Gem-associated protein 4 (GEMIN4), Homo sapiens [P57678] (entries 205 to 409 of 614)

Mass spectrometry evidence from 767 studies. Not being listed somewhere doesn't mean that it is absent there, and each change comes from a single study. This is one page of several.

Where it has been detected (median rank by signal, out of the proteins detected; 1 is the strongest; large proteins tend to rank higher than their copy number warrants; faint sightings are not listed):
placenta barrier model  rank 2600 of 7000 (1 study)
SUP-T1 cells  rank 1700 of 3100 (1 study)
PNT1A cells  rank 2300 of 5300 (1 study)
MOLT-4 cells  rank 2300 of 5600 (2 studies, 2300 to 2400)
mesangial cells  rank 2600 of 6800 (1 study)
A-498 cells  rank 2700 of 7400 (1 study)
MCF7-TR cells  rank 1800 of 3100 (1 study)
Mono-Mac-6 cells  rank 2400 of 6000 (1 study)
renal proximal tubular epithelial cells (Homo sapiens with BK polyomavirus)  rank 2700 of 7500 (1 study)
MEG-01 cells  rank 2700 of 7300 (2 studies, 2500 to 2900)
KG-1a cells  rank 2400 of 6000 (1 study)
CCRF-CEM cells  rank 1900 of 3600 (1 study)
DU145 cells  rank 2500 of 6200 (2 studies, 2400 to 2500)
OV81.2 cells  rank 2700 of 7200 (1 study)
N/TERT keratinocytes  rank 2200 of 4700 (1 study)
iPSC-derived cardiomyocytes  rank 2900 of 8600 (2 studies, 2600 to 3200)
MRC-5 cells  rank 2200 of 4700 (2 studies, 2100 to 2300)
Patu-T cells  rank 1700 of 2800 (1 study)
A375R cells  rank 2400 of 5600 (1 study)
A549 cells (Homo sapiens with Influenza A virus)  rank 2700 of 7100 (4 studies, 2100 to 3000)
THP-1 cells (Homo sapiens with Semliki Forest virus)  rank 2200 of 4900 (1 study)
VL-17A cells  rank 2500 of 6100 (1 study)
VCaP cells  rank 2500 of 6300 (2 studies, 2400 to 2700)
renal proximal tubular epithelial cells  rank 2800 of 7500 (1 study)
SK-N-BE(2) cells  rank 2600 of 6600 (2 studies, 2300 to 2900)
HPB-ALL cells  rank 1800 of 3200 (1 study)
H1792 cells  rank 1800 of 2900 (1 study)
NT2-D1 cells  rank 2300 of 4800 (1 study)
MM.1S cells  rank 2700 of 6800 (5 studies, 2200 to 3600)
HepG2 cells  rank 2700 of 7000 (16 studies, middle half 2200 to 3700)
AC16 cells  rank 2600 of 6500 (2 studies, 2600 to 2700)
Caco-2 cells  rank 2400 of 5200 (5 studies, 1200 to 3200)
Kasumi-1 cells  rank 2200 of 4500 (3 studies, 2100 to 2700)
Huh7 xenograft tumor (Homo sapiens with Mus musculus)  rank 2200 of 4400 (1 study)
brain microvascular endothelial cells  rank 2400 of 5100 (4 studies, 2200 to 2700)
lung  rank 3100 of 8800 (1 study)
cancer cell lines  rank 2800 of 6900 (2 studies, 1600 to 4000)
pancreatic cancer cells  rank 2600 of 6300 (3 studies, 1700 to 2700)
NCI-H292 cells  rank 2600 of 6000 (1 study)
BT-474 cells  rank 2600 of 6100 (3 studies, 840 to 3400)
A549-ACE2 cells (Homo sapiens with Severe acute respiratory syndrome-related coronavirus)  rank 2500 of 5700 (1 study)
LNCaP AI cells  rank 2800 of 6700 (1 study)
ChiPS4 cells  rank 2100 of 3900 (1 study)
KM12C cells  rank 2800 of 6800 (1 study)
SQ20B cells  rank 1900 of 3200 (1 study)
HT-29 cells  rank 2900 of 7100 (6 studies, 430 to 3400)
NCI-H929 cells  rank 3100 of 8500 (1 study)
K029A cells  rank 2800 of 6600 (1 study)
patient-derived tumoroids  rank 2800 of 6600 (1 study)
DKFZ-BT66 cells  rank 2600 of 5700 (1 study)
Capan-2 cells  rank 2400 of 4900 (1 study)
H4 neuroglioma cells  rank 2000 of 3500 (1 study)
BT-20 cells  rank 3100 of 8100 (1 study)
MCF7 and T47D cells  rank 3000 of 7400 (1 study)
DLD-1 cells  rank 2300 of 4200 (8 studies, middle half 1900 to 2600)
HPAC cells  rank 2700 of 6100 (1 study)
1BR3-hTERT cells  rank 3000 of 7400 (1 study)
endothelial colony forming cells  rank 3200 of 8300 (1 study)
A2780 cells  rank 3000 of 7300 (3 studies, 700 to 3200)
SW1990 cells  rank 2900 of 7000 (1 study)
LOUCY cells  rank 2100 of 3600 (1 study)
T cells  rank 2300 of 4400 (5 studies, 1900 to 3300)
ARPE-19 cells  rank 3200 of 8300 (1 study)
LPS141 cells  rank 2800 of 6600 (1 study)
MOLT-16 cells  rank 2000 of 3400 (1 study)
dermal microvascular endothelial cells  rank 2900 of 6700 (2 studies, 2700 to 3100)
NCI-H23 cells  rank 2700 of 6100 (2 studies, 2300 to 3200)
SK-OV-3 cells  rank 2400 of 4800 (1 study)
keratinocytes  rank 2400 of 4600 (2 studies, 2200 to 2600)
451Lu cells  rank 2200 of 4000 (1 study)
PEER cells  rank 2000 of 3400 (1 study)
RPE1 cells  rank 2500 of 5100 (2 studies, 2300 to 2700)
JSQ-3 cells  rank 2000 of 3300 (1 study)
COR-L24 cells  rank 3300 of 8500 (1 study)
iPSC-derived cardiomyocyte differentiation culture  rank 2400 of 4400 (1 study)
SU.86.86 cells  rank 3200 of 7900 (1 study)
ERα-CALUX cells  rank 2500 of 4700 (1 study)
pancreatic stellate cells  rank 2300 of 4200 (1 study)
Caco-2 cells (Homo sapiens with Severe acute respiratory syndrome coronavirus 2)  rank 2600 of 5200 (3 studies, 2000 to 2600)
HD-MB03 cells  rank 2400 of 4300 (2 studies, 2000 to 2700)
HFFF-TERT fibroblasts (Homo sapiens with Vaccinia virus)  rank 3000 of 6900 (2 studies, 2500 to 3500)
urothelial cells (Homo sapiens with BK polyomavirus)  rank 3100 of 7500 (1 study)
urothelial cells  rank 3100 of 7500 (1 study)
iPSC-derived neurons  rank 3000 of 6900 (5 studies, 1900 to 3600)
Calu-3 cells  rank 3100 of 7400 (2 studies, 2500 to 3700)
iPSC-derived astrocytes (Homo sapiens with JC polyomavirus)  rank 3200 of 7600 (1 study)
HCT-15 cells  rank 2700 of 5400 (1 study)
melanoma  rank 3100 of 7400 (2 studies, 2000 to 4300)
glioblastoma stem cells  rank 2100 of 3400 (1 study)
Panc 10.05 cells  rank 2700 of 5500 (1 study)
HFFF-TERT fibroblasts (Homo sapiens with Human betaherpesvirus 5)  rank 3100 of 7000 (2 studies, 2900 to 3200)
HFFF-TERT fibroblasts  rank 3000 of 6900 (2 studies, 2600 to 3500)
hematopoietic stem cells  rank 2200 of 3500 (1 study)
foreskin fibroblasts  rank 3100 of 7200 (1 study)
NCI-H2030 cells  rank 2800 of 5600 (2 studies, 2100 to 3400)
AGS cells  rank 2700 of 5300 (3 studies, 2600 to 3500)
gastric cancer cell lines  rank 3200 of 7500 (1 study)
OKF6/TERT1 cells  rank 2400 of 4100 (1 study)
HSB-2 cells  rank 2100 of 3300 (1 study)
H4 cells  rank 2700 of 5100 (1 study)
Panc-1 cells  rank 3000 of 6600 (5 studies, 1200 to 3300)
KARPAS-45 cells  rank 2200 of 3400 (1 study)
blastocyst  rank 2800 of 5800 (1 study)
HaCaT cells (Homo sapiens with Human alphaherpesvirus 1)  rank 2800 of 5800 (1 study)
glioblastoma cells  rank 3100 of 6800 (4 studies, 1900 to 4400)
trophoblast stem cells  rank 2700 of 5200 (2 studies, 2600 to 2800)
LS174T cells  rank 2600 of 4700 (2 studies, 2100 to 3100)
SKOV3-IP1 cells  rank 3000 of 6300 (1 study)
ACHN cells  rank 2200 of 3400 (1 study)
low-grade serous ovarian cancer cells  rank 2200 of 3400 (1 study)
HFFF2 cells  rank 3100 of 6700 (1 study)
skin fibroblasts  rank 2800 of 5700 (3 studies, 2700 to 5800)
HBEC3-KT cells  rank 2600 of 4600 (1 study)
cancer-associated fibroblasts  rank 3100 of 6700 (2 studies, 2300 to 3900)
neural progenitor cells  rank 3300 of 7500 (2 studies, 3100 to 3400)
2102Ep cells  rank 2100 of 3200 (1 study)
WPMY-1 cells  rank 2100 of 3100 (1 study)
colorectal cancer organoids  rank 3000 of 6300 (2 studies, 2800 to 3300)
U-87 MG cells  rank 3400 of 7900 (2 studies, 3200 to 3500)
THP-1 macrophages  rank 2700 of 5200 (4 studies, 930 to 4700)
peripheral blood leukocytes  rank 2400 of 4100 (1 study)
fibroblasts (Homo sapiens with human cytomegalovirus)  rank 3100 of 6600 (1 study)
neural stem cells  rank 3500 of 8400 (2 studies, 3400 to 3600)
mobilized peripheral blood CD34+ cells  rank 3500 of 8300 (1 study)
DKFZ-BT40 cells  rank 2900 of 5600 (1 study)
AML cells  rank 3000 of 6000 (3 studies, 2100 to 4100)
SW48 cells  rank 2300 of 3400 (1 study)
OVCAR-3 cells  rank 3600 of 8700 (2 studies, 2900 to 4300)
differentiated neural progenitor cells  rank 3000 of 5900 (1 study)
SCC61 cells  rank 2200 of 3300 (1 study)
H441 cells  rank 3400 of 7700 (2 studies, 3000 to 3900)
ALL-SIL cells  rank 2200 of 3300 (1 study)
T-ALL cells  rank 3400 of 7500 (1 study)
peripheral blood leukemia cells  rank 3000 of 5600 (3 studies, 2800 to 3100)
leukemic stem/progenitor cells  rank 3500 of 7800 (1 study)
SK-MEL-239 cells  rank 2700 of 4700 (1 study)
EGI-1 cells  rank 3100 of 5800 (1 study)
iPSC-derived midbrain dopaminergic neurons  rank 3300 of 6800 (2 studies, 1900 to 4800)
CD34+ hematopoietic stem/progenitor cells  rank 3400 of 7000 (1 study)
granulosa cells  rank 2800 of 4600 (1 study)
CD34+ bone marrow cells  rank 2600 of 4100 (1 study)
TT cells  rank 3700 of 8100 (1 study)
breast tumor  rank 3400 of 6700 (1 study)
BE(2)-C cells  rank 3500 of 7400 (1 study)
MKL-1 cells (Homo sapiens with Merkel cell polyomavirus)  rank 2600 of 3900 (1 study)
HFF-1 cells (Homo sapiens with Human betaherpesvirus 5)  rank 2900 of 5100 (1 study)
colon organoids  rank 3000 of 5400 (2 studies, 2200 to 3900)
Merkel cell carcinoma xenograft tumor (Homo sapiens with Mus musculus)  rank 4300 of 11000 (1 study)
HMC3 cells  rank 3700 of 8100 (2 studies, 2400 to 5100)
testis  rank 3200 of 5700 (1 study)
breast  rank 3200 of 5900 (1 study)
MUTZ-3 cells  rank 2700 of 4200 (1 study)
BJ-5ta cells  rank 3400 of 6400 (1 study)
mesenchymal stem cells  rank 3500 of 6900 (2 studies, 3400 to 3600)
limbal epithelial stem cells  rank 2700 of 4100 (1 study)
brain endothelial cells  rank 3900 of 8500 (1 study)
enteroids  rank 3400 of 6300 (1 study)
HepAD38 cells  rank 2800 of 4400 (1 study)
Ewing sarcoma cells  rank 3700 of 7300 (1 study)
iPSC-derived cortical neurons  rank 3200 of 5500 (2 studies, 3100 to 3300)
iPSC-derived neural cells  rank 3900 of 8300 (1 study)
monocyte-derived macrophages  rank 3400 of 6300 (2 studies, 2900 to 4000)
peripheral blood AML blasts  rank 3200 of 5500 (1 study)
RCC4 cells  rank 3400 of 6300 (1 study)
neuroblastoma cells  rank 2700 of 3800 (1 study)
lentoid bodies  rank 4000 of 8700 (1 study)
endothelial cells  rank 2800 of 4300 (1 study)
HUVEC  rank 3500 of 6500 (5 studies, 3000 to 4300)
iPSC-derived myoblasts  rank 3300 of 5700 (1 study)
cortical organoids  rank 3200 of 5500 (2 studies, 2800 to 3700)
2-cell embryo  rank 3400 of 6100 (1 study)
iPSC-derived midbrain progenitor cells  rank 3600 of 6700 (1 study)
Ishikawa cells  rank 3600 of 6800 (1 study)
KM12L4a cells  rank 3300 of 5600 (1 study)
medulloblastoma  rank 3900 of 7700 (2 studies, 3200 to 4500)
ovarian tumor  rank 4000 of 8100 (2 studies, 3300 to 4700)
colon cancer cells  rank 3500 of 6100 (1 study)
iPSC-derived neuronal cells  rank 3900 of 7600 (1 study)
colorectal tumor  rank 4000 of 8000 (2 studies, 1800 to 6200)
RC-K8 cells  rank 4000 of 7800 (1 study)
OV231 cells  rank 3800 of 7200 (1 study)
HMy2.C1R cells  rank 4000 of 7700 (1 study)
HFF-1 cells  rank 3300 of 5400 (3 studies, 98 to 3500)
jejunal enteroids  rank 3800 of 6700 (1 study)
hepatocytes  rank 3300 of 5100 (1 study)
B cells  rank 3200 of 4900 (2 studies, 1900 to 4500)
coronary artery endothelial cells  rank 3200 of 4800 (1 study)
ES-2 cells  rank 3200 of 4800 (1 study)
KURAMOCHI cells  rank 3300 of 5100 (1 study)
CD4+ CAR-T cells  rank 3400 of 5100 (1 study)
kidney endothelial cells  rank 4400 of 8500 (1 study)
IGROV1 cells  rank 3400 of 5200 (1 study)
Hs 578T cells  rank 3600 of 5600 (2 studies, 3500 to 3600)
lung endothelial cells  rank 4400 of 8500 (1 study)
umbilical vein endothelial cells  rank 3700 of 5900 (3 studies, 2100 to 3800)
dermal fibroblasts  rank 3800 of 6400 (3 studies, 2700 to 4600)
OVSAHO cells  rank 3400 of 5000 (1 study)
CD4+ T cells  rank 4200 of 7700 (2 studies, 3900 to 4600)
telencephalic organoids  rank 3700 of 5900 (1 study)
AsPC-1 cells  rank 4000 of 6700 (1 study)
iPSC-derived retinal pigment epithelium  rank 4200 of 7600 (1 study)
pancreatic tumor  rank 4200 of 7600 (1 study)
cardiac endothelial cells  rank 4500 of 8400 (1 study)
germinal vesicle oocytes  rank 3800 of 6000 (1 study)
iPSC-derived endothelial cells  rank 4100 of 6700 (1 study)